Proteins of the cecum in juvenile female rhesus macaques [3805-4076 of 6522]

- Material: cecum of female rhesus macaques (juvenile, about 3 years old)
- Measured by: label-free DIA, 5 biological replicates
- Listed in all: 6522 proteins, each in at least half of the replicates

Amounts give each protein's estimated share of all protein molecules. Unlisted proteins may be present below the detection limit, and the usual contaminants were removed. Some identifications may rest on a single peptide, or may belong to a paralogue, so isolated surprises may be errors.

3805. A0A1D5RG25 — 7.6 ppm
3806. MFN1 (Mitofusin 1) — 7.6 ppm
3807. ANO6 (Anoctamin) — 7.6 ppm
3808. CALCOCO2 (Calcium-binding and coiled-coil domain-containing protein 2) — 7.6 ppm, found in 4 of 5
3809. CNOT3 (CCR4-NOT transcription complex subunit 3) — 7.6 ppm
3810. QSOX1 (Sulfhydryl oxidase) — 7.6 ppm
3811. RAD50 (DNA repair protein RAD50) — 7.6 ppm
3812. PODXL (Podocalyxin) — 7.6 ppm, found in 4 of 5
3813. NUP58 (Nucleoporin 58) — 7.6 ppm, found in 4 of 5
3814. EGK_10277 (Calcium homeostasis endoplasmic reticulum protein) — 7.6 ppm
3815. EPM2A (EPM2A glucan phosphatase, laforin) — 7.6 ppm
3816. STX5 (Syntaxin-5) — 7.6 ppm
3817. A0A1D5RH44 — 7.6 ppm
3818. NRF1 (Nuclear respiratory factor 1) — 7.6 ppm
3819. NDUFAF4 (NADH dehydrogenase [ubiquinone] 1 alpha subcomplex assembly factor 4) — 7.6 ppm
3820. CIAPIN1 (Anamorsin) — 7.6 ppm
3821. SLC16A3 (Solute carrier family 16 member 3) — 7.6 ppm
3822. A0A1D5QNT4 — 7.6 ppm
3823. FARP2 (FERM, ARHGEF and pleckstrin domain-containing protein 2) — 7.6 ppm
3824. GATAD2B (GATA zinc finger domain containing 2B) — 7.5 ppm
3825. WASHC3 (WASH complex subunit 3) — 7.5 ppm, found in 4 of 5
3826. F6Q2K2 — 7.5 ppm
3827. COPS3 (COP9 signalosome complex subunit 3) — 7.5 ppm
3828. RBFOX2 (RNA binding protein fox-1 homolog 2) — 7.5 ppm
3829. MYD88 (Myeloid differentiation primary response protein MyD88) — 7.5 ppm
3830. YIPF4 (Protein YIPF) — 7.5 ppm
3831. GSTA4 (glutathione transferase) — 7.5 ppm
3832. F6WWG3 — 7.5 ppm
3833. SMYD5 (Protein-lysine N-trimethyltransferase SMYD5) — 7.5 ppm
3834. GAB1 (GRB2 associated binding protein 1) — 7.5 ppm, found in 4 of 5
3835. POLR2G (DNA-directed RNA polymerase subunit) — 7.5 ppm
3836. EGK_05830 (Mitochondrial glutamate carrier 1) — 7.5 ppm
3837. F6TNZ1 — 7.5 ppm, found in 4 of 5
3838. A0A1D5RL03 — 7.5 ppm
3839. F7HH24 — 7.5 ppm
3840. CLPTM1L (Lipid scramblase CLPTM1L) — 7.5 ppm
3841. SYVN1 (E3 ubiquitin-protein ligase synoviolin) — 7.5 ppm
3842. F7GBC7 — 7.5 ppm
3843. SNX4 (Sorting nexin-4) — 7.5 ppm
3844. DMAC2L (ATP synthase subunit s, mitochondrial) — 7.5 ppm, found in 4 of 5
3845. EGK_16655 (DNA repair protein XRCC4) — 7.5 ppm
3846. EPB41L1 (Erythrocyte membrane protein band 4.1 like 1) — 7.5 ppm
3847. SPARCL1 (SPARC-like protein 1) — 7.5 ppm
3848. WDR33 (pre-mRNA 3' end processing protein WDR33) — 7.4 ppm
3849. F7HRB8 — 7.4 ppm
3850. ELP1 (Elongator complex protein 1) — 7.4 ppm
3851. F7HEK8 — 7.4 ppm
3852. XPNPEP2 (Xaa-Pro aminopeptidase 2) — 7.4 ppm
3853. ARFGAP3 (ADP-ribosylation factor GTPase-activating protein 3) — 7.4 ppm
3854. ARL15 (ADP-ribosylation factor-like protein 15) — 7.4 ppm
3855. ARPP19 (cAMP-regulated phosphoprotein 19) — 7.4 ppm, found in 4 of 5
3856. A0A1D5R394 (Large ribosomal subunit protein bL27m) — 7.4 ppm
3857. PES1 (Pescadillo homolog) — 7.4 ppm
3858. ACSL3 (long-chain-fatty-acid--CoA ligase) — 7.4 ppm
3859. A0A1D5QE17 — 7.4 ppm, found in 3 of 5
3860. A0A1D5Q2Z9 — 7.4 ppm
3861. ARHGEF10L (Rho guanine nucleotide exchange factor 10-like protein) — 7.4 ppm
3862. A0A1D5QVV4 — 7.4 ppm
3863. SLC25A20 (Mitochondrial carnitine/acylcarnitine carrier protein) — 7.4 ppm
3864. A0A1D5QDQ6 — 7.4 ppm
3865. WDR43 (WD repeat-containing protein 43) — 7.4 ppm
3866. CSTF3 (Cleavage stimulation factor subunit 3) — 7.4 ppm
3867. AP1S2 (AP complex subunit sigma) — 7.4 ppm
3868. OSBPL9 (Oxysterol-binding protein) — 7.4 ppm
3869. EGK_21395 (Ig-like domain-containing protein) — 7.4 ppm, found in 3 of 5
3870. POPDC2 (Popeye domain containing 2) — 7.4 ppm
3871. EGK_12937 (Conserved oligomeric Golgi complex subunit 8) — 7.4 ppm
3872. ARHGAP45 (Rho GTPase-activating protein 45) — 7.4 ppm
3873. F6W422 — 7.4 ppm
3874. HECA (Hdc homolog, cell cycle regulator) — 7.4 ppm
3875. SLC27A4 (Arachidonate--CoA ligase) — 7.4 ppm
3876. TBC1D10B (Septin-1) — 7.4 ppm
3877. USP24 (Ubiquitin carboxyl-terminal hydrolase 24) — 7.4 ppm
3878. RABEPK (Rab9 effector protein with kelch motifs) — 7.4 ppm
3879. A0A1D5QMM3 — 7.4 ppm, found in 4 of 5
3880. EGK_14326 (Retinoic acid receptor responder protein 2) — 7.3 ppm
3881. HPDL (4-hydroxyphenylpyruvate dioxygenase) — 7.3 ppm, found in 4 of 5
3882. F7B9P7 — 7.3 ppm, found in 4 of 5
3883. EGK_08110 (CTD nuclear envelope phosphatase 1) — 7.3 ppm, found in 4 of 5
3884. MFGE8 (Milk fat globule EGF and factor V/VIII domain containing) — 7.3 ppm
3885. UCKL1 (Uridine-cytidine kinase) — 7.3 ppm
3886. A0A1D5QGV5 — 7.3 ppm
3887. FADD (FAS-associated death domain protein) — 7.3 ppm
3888. EGK_18661 (Mammalian defensins domain-containing protein) — 7.3 ppm, found in 3 of 5
3889. ATG16L1 (Autophagy-related protein 16-1) — 7.3 ppm, found in 4 of 5
3890. EGK_07614 (Ubiquitin-conjugating enzyme E2 R2) — 7.3 ppm
3891. F7GVL8 — 7.3 ppm
3892. USP4 (Ubiquitin carboxyl-terminal hydrolase) — 7.3 ppm
3893. A0A1D5QCN4 — 7.3 ppm
3894. F6Q1W7 — 7.3 ppm
3895. F6S235 — 7.3 ppm
3896. CUL4A (Cullin-4A) — 7.3 ppm
3897. F6PN74 — 7.3 ppm
3898. STAMBP (STAM-binding protein) — 7.3 ppm
3899. LOC100430319 (PZP alpha-2-macroglobulin like) — 7.3 ppm
3900. PPOX (Protoporphyrinogen oxidase) — 7.3 ppm
3901. EGK_10300 (Plasmalemma vesicle protein 1) — 7.3 ppm
3902. CNOT9 (CCR4-NOT transcription complex subunit 9) — 7.2 ppm
3903. RING1 (E3 ubiquitin-protein ligase RING1) — 7.2 ppm
3904. COPS5 (COP9 signalosome complex subunit 5) — 7.2 ppm
3905. OAS3 (2'-5'-oligoadenylate synthase 3) — 7.2 ppm
3906. LTF (Lactotransferrin) — 7.2 ppm
3907. L2HGDH (L-2-hydroxyglutarate dehydrogenase, mitochondrial) — 7.2 ppm
3908. PPM1B (Protein phosphatase 1B) — 7.2 ppm
3909. GNE (Bifunctional UDP-N-acetylglucosamine 2-epimerase/N-acetylmannosamine kinase) — 7.2 ppm
3910. A0A1D5RJM0 — 7.2 ppm, found in 4 of 5
3911. LCMT1 (Leucine carboxyl methyltransferase 1) — 7.2 ppm
3912. DPP9 (dipeptidyl-peptidase IV) — 7.2 ppm
3913. EGK_05213 (Latent-transforming growth factor beta-binding protein 1) — 7.2 ppm
3914. HK3 (Hexokinase-3) — 7.2 ppm
3915. KLHDC4 (Kelch domain-containing protein 4 isoform 1) — 7.2 ppm
3916. NUP62 (Nuclear pore glycoprotein p62) — 7.2 ppm
3917. ARID1A (AT-rich interaction domain 1A) — 7.2 ppm
3918. F6WIE8 — 7.2 ppm
3919. F7GGT6 — 7.2 ppm
3920. COQ4 (Ubiquinone biosynthesis protein COQ4 homolog, mitochondrial) — 7.2 ppm, found in 4 of 5
3921. DHCR24 (Delta(24)-sterol reductase) — 7.2 ppm
3922. DHX29 (ATP-dependent RNA helicase DHX29) — 7.2 ppm
3923. F7DZE2 — 7.2 ppm
3924. MRPS26 (Small ribosomal subunit protein mS26) — 7.2 ppm
3925. ACOT11 (Acyl-CoA thioesterase 11) — 7.2 ppm
3926. F6ZWZ7 — 7.2 ppm, found in 4 of 5
3927. F7AS16 — 7.2 ppm, found in 4 of 5
3928. GPC6 (Glypican 6) — 7.2 ppm
3929. TIMM17B (Translocase of inner mitochondrial membrane 17B) — 7.2 ppm
3930. EGK_13952 (Frizzled-1) — 7.2 ppm
3931. LOC720399 (3-keto-steroid reductase/17-beta-hydroxysteroid dehydrogenase 7) — 7.2 ppm
3932. RBM15 (RNA-binding protein 15) — 7.2 ppm
3933. F7HTW8 — 7.2 ppm
3934. GIT1 (ARF GTPase-activating protein GIT1 isoform 2) — 7.1 ppm, found in 4 of 5
3935. PARP10 (Poly [ADP-ribose] polymerase) — 7.1 ppm
3936. NFASC (Neurofascin) — 7.1 ppm, found in 4 of 5
3937. PC (Pyruvate carboxylase) — 7.1 ppm
3938. ACACB (acetyl-CoA carboxylase) — 7.1 ppm
3939. LPCAT4 (Lysophosphatidylcholine acyltransferase 4) — 7.1 ppm
3940. IQSEC2 (IQ motif and Sec7 domain ArfGEF 2) — 7.1 ppm
3941. ORMDL2 (ORM1-like protein) — 7.1 ppm, found in 3 of 5
3942. F7GRE0 — 7.1 ppm
3943. OTC (Ornithine transcarbamylase, mitochondrial) — 7.1 ppm, found in 4 of 5
3944. AMT (Aminomethyltransferase) — 7.1 ppm
3945. F7HSA4 — 7.1 ppm
3946. TIMP1 (Metalloproteinase inhibitor 1) — 7.1 ppm, found in 4 of 5
3947. EGK_00358 (Leucine zipper protein 1) — 7.1 ppm, found in 4 of 5
3948. A0A1D5QAG2 — 7.1 ppm
3949. EGK_11359 (E3 ubiquitin-protein ligase) — 7.1 ppm, found in 4 of 5
3950. F6X9Y3 — 7.1 ppm
3951. TSPAN9 (Tetraspanin-9) — 7.1 ppm, found in 4 of 5
3952. NEGR1 (Neuronal growth regulator 1) — 7.1 ppm
3953. DFFA (DNA fragmentation factor subunit alpha) — 7.1 ppm
3954. TXLNA (Alpha-taxilin) — 7.1 ppm, found in 4 of 5
3955. F6W1N3 — 7.1 ppm, found in 4 of 5
3956. TFB1M (rRNA adenine N(6)-methyltransferase) — 7.1 ppm
3957. HGFAC (Hepatocyte growth factor activator serine protease) — 7 ppm
3958. A0A1D5R185 (Ig-like domain-containing protein) — 7 ppm
3959. EGK_15363 (Receptor-type tyrosine-protein phosphatase kappa) — 7 ppm
3960. COMMD6 (COMM domain-containing protein 6) — 7 ppm
3961. LOC714689 (Nuclear factor NF-kappa-B p100 subunit) — 7 ppm
3962. NUB1 (NEDD8 ultimate buster 1) — 7 ppm
3963. PPP1CC (Serine/threonine-protein phosphatase) — 7 ppm, found in 4 of 5
3964. D2HGDH (D-2-hydroxyglutarate dehydrogenase, mitochondrial) — 7 ppm
3965. EGK_05038 (Cleavage and polyadenylation specificity factor subunit 3) — 7 ppm
3966. GALNT1 (Polypeptide N-acetylgalactosaminyltransferase) — 7 ppm
3967. GABPA (GA-binding protein alpha chain) — 7 ppm
3968. A0A1D5RJR6 — 7 ppm, found in 4 of 5
3969. RBMS1 (RNA binding motif single stranded interacting protein 1) — 7 ppm, found in 4 of 5
3970. ANKMY2 (Ankyrin repeat and MYND domain-containing protein 2) — 7 ppm
3971. PRKRA (Protein activator of interferon induced protein kinase EIF2AK2) — 7 ppm
3972. THAP11 (THAP domain-containing protein 11) — 7 ppm
3973. AIFM2 (Ferroptosis suppressor protein 1) — 7 ppm
3974. CRNKL1 (Crooked neck-like protein 1) — 7 ppm
3975. REPS1 (RALBP1 associated Eps domain containing 1) — 7 ppm
3976. LYPLAL1 (palmitoyl-protein hydrolase) — 7 ppm, found in 4 of 5
3977. A0A1D5QTV7 — 7 ppm, found in 4 of 5
3978. EGLN1 (hypoxia-inducible factor-proline dioxygenase) — 7 ppm
3979. A0A1D5R9R3 — 7 ppm
3980. SHOC2 (Leucine-rich repeat protein SHOC-2) — 7 ppm
3981. MTR (Methionine synthase) — 7 ppm
3982. POLR2I (DNA-directed RNA polymerase subunit) — 7 ppm
3983. REXO2 (Oligoribonuclease, mitochondrial) — 7 ppm
3984. EGK_15245 (Nesprin-1) — 6.9 ppm
3985. ASCC2 (Activating signal cointegrator 1 complex subunit 2) — 6.9 ppm
3986. EGK_01210 (Core Histone H2A/H2B/H3 domain-containing protein) — 6.9 ppm
3987. ABR (Active breakpoint cluster region-related protein) — 6.9 ppm
3988. A0A1D5Q8Z2 — 6.9 ppm
3989. LOC106995287 (Vacuolar fusion protein CCZ1 homolog) — 6.9 ppm
3990. PGM3 (Phosphoacetylglucosamine mutase) — 6.9 ppm
3991. CCDC25 (Coiled-coil domain-containing protein 25) — 6.9 ppm
3992. F7HJI6 — 6.9 ppm
3993. EGK_12364 (Transducin beta-like protein 3) — 6.9 ppm
3994. PLEKHA6 (Pleckstrin homology domain containing A6) — 6.9 ppm
3995. CDKN2AIP (CDKN2A interacting protein) — 6.9 ppm
3996. NRP1 (Neuropilin) — 6.9 ppm
3997. NOX1 (NADPH oxidase 1) — 6.9 ppm, found in 4 of 5
3998. ADA2 (Adenosine deaminase 2) — 6.9 ppm
3999. EGK_07184 (1-acyl-sn-glycerol-3-phosphate acyltransferase) — 6.9 ppm
4000. BABAM2 (BRISC and BRCA1-A complex member 2) — 6.9 ppm
4001. LETMD1 (LETM1 domain-containing protein 1 isoform 1) — 6.9 ppm
4002. H9ENN3 — 6.9 ppm
4003. CSNK1G3 (non-specific serine/threonine protein kinase) — 6.9 ppm
4004. A0A1D5R698 — 6.9 ppm
4005. MIDEAS (Mitotic deacetylase associated SANT domain protein) — 6.9 ppm
4006. A0A1D5QKT1 — 6.9 ppm, found in 4 of 5
4007. ENTPD2 (Ectonucleoside triphosphate diphosphohydrolase 2) — 6.9 ppm
4008. LOC114669773 (Alpha-amylase) — 6.9 ppm
4009. RBMS3 (RNA binding motif single stranded interacting protein 3) — 6.9 ppm
4010. DMWD (non-specific serine/threonine protein kinase) — 6.9 ppm, found in 4 of 5
4011. DDX41 (Probable ATP-dependent RNA helicase DDX41) — 6.9 ppm
4012. EGK_19204 (ER membrane protein complex subunit 2) — 6.9 ppm
4013. C1orf69 (Putative transferase CAF17, mitochondrial) — 6.9 ppm, found in 4 of 5
4014. PWP2 (Periodic tryptophan protein 2 homolog) — 6.9 ppm
4015. VPS18 (Vacuolar protein sorting-associated protein 18 homolog) — 6.9 ppm
4016. EGK_10696 (IRG-type G domain-containing protein) — 6.9 ppm
4017. A0A1D5Q263 — 6.9 ppm
4018. F7D7T3 — 6.9 ppm
4019. LARP4B (La ribonucleoprotein 4B) — 6.9 ppm
4020. EGK_07855 (Cell division protein kinase 9) — 6.9 ppm
4021. CDK6 (cyclin-dependent kinase) — 6.9 ppm
4022. P2RX1 (P2X purinoceptor) — 6.9 ppm, found in 4 of 5
4023. HNRNPLL (Heteroous nuclear ribonucleoprotein L like) — 6.9 ppm
4024. EGK_18849 (Rab11 family-interacting protein 2) — 6.8 ppm
4025. TP53BP1 (TP53-binding protein 1) — 6.8 ppm
4026. WDR44 (WD repeat-containing protein 44) — 6.8 ppm
4027. ASCC3 (Activating signal cointegrator 1 complex subunit 3) — 6.8 ppm
4028. MOXD1 (DBH-like monooxygenase protein 1) — 6.8 ppm
4029. CBLC (E3 ubiquitin-protein ligase CBL) — 6.8 ppm
4030. EGK_01587 (Serine/threonine-protein kinase MRCK alpha) — 6.8 ppm
4031. MASP2 (Mannan-binding lectin serine protease 2) — 6.8 ppm
4032. CD34 (CD34 molecule) — 6.8 ppm, found in 4 of 5
4033. EGK_19361 (Protein HGH1 homolog) — 6.8 ppm
4034. A0A1D5Q953 — 6.8 ppm
4035. ATXN3 (ubiquitinyl hydrolase 1) — 6.8 ppm
4036. TMED1 (Transmembrane p24 trafficking protein 1) — 6.8 ppm
4037. EGK_13027 (Synaptic vesicle membrane protein VAT-1-like protein-like protein) — 6.8 ppm
4038. EARS2 (Nondiscriminating glutamyl-tRNA synthetase EARS2, mitochondrial) — 6.8 ppm
4039. ZBED1 (Polyprenol dehydrogenase) — 6.8 ppm
4040. CPSF2 (Cleavage and polyadenylation specificity factor subunit 2) — 6.8 ppm
4041. EGK_00555 (ADP-ribosylhydrolase ARH3) — 6.8 ppm
4042. EGK_19960 (Pyridine nucleotide-disulfide oxidoreductase domain-containing protein 2) — 6.8 ppm, found in 4 of 5
4043. F7HF51 — 6.8 ppm
4044. BNIP2 (BCL2 interacting protein 2) — 6.8 ppm
4045. SASH3 (SAM and SH3 domain containing 3) — 6.8 ppm, found in 4 of 5
4046. UBE2Q1 (E2 ubiquitin-conjugating enzyme) — 6.8 ppm, found in 4 of 5
4047. MEA1 (Male-enhanced antigen 1) — 6.8 ppm, found in 4 of 5
4048. DOCK6 (Dedicator of cytokinesis 6) — 6.8 ppm, found in 4 of 5
4049. A0A1D5Q6T1 — 6.8 ppm
4050. EBNA1BP2 (rRNA-processing protein EBP2) — 6.8 ppm, found in 4 of 5
4051. TSPYL5 (Testis-specific Y-encoded-like protein 5) — 6.8 ppm, found in 4 of 5
4052. F6QYY5 — 6.7 ppm
4053. HAT1 (Histone acetyltransferase type B catalytic subunit) — 6.7 ppm
4054. PHLDB1 (Pleckstrin homology-like domain family B member 1) — 6.7 ppm
4055. MFSD10 (Major facilitator superfamily domain-containing protein 10) — 6.7 ppm
4056. SMCHD1 (Structural maintenance of chromosomes flexible hinge domain-containing protein 1) — 6.7 ppm
4057. ABCD1 (ATP binding cassette subfamily D member 1) — 6.7 ppm
4058. ARFGAP1 (ADP-ribosylation factor GTPase-activating protein 1) — 6.7 ppm
4059. F7HUF4 — 6.7 ppm
4060. STAT2 (Signal transducer and activator of transcription) — 6.7 ppm
4061. PELP1 (Proline, glutamate and leucine rich protein 1) — 6.7 ppm
4062. NCF1 (Neutrophil cytosolic factor 1) — 6.7 ppm
4063. EGK_13191 (1-acyl-sn-glycerol-3-phosphate acyltransferase gamma) — 6.7 ppm
4064. ADGRE5 (Adhesion G protein-coupled receptor E5) — 6.7 ppm
4065. SLC39A14 (Metal cation symporter ZIP14) — 6.7 ppm, found in 4 of 5
4066. EXOC1 (Exocyst complex component 1) — 6.7 ppm
4067. F6U6Z3 — 6.7 ppm
4068. RTN1 (Reticulon) — 6.7 ppm
4069. C1R (Complement C1r subcomponent) — 6.7 ppm
4070. ATP6V1D (V-type proton ATPase subunit D) — 6.7 ppm
4071. PARP14 (Poly [ADP-ribose] polymerase) — 6.7 ppm, found in 4 of 5
4072. LOXL1 (protein-lysine 6-oxidase) — 6.7 ppm
4073. EGK_14029 (Conserved oligomeric Golgi complex subunit 5) — 6.7 ppm, found in 4 of 5
4074. HERC4 (Probable E3 ubiquitin-protein ligase HERC4) — 6.7 ppm
4075. SEH1L (Nucleoporin SEH1) — 6.7 ppm
4076. TCF12 (Transcription factor 12) — 6.7 ppm, found in 4 of 5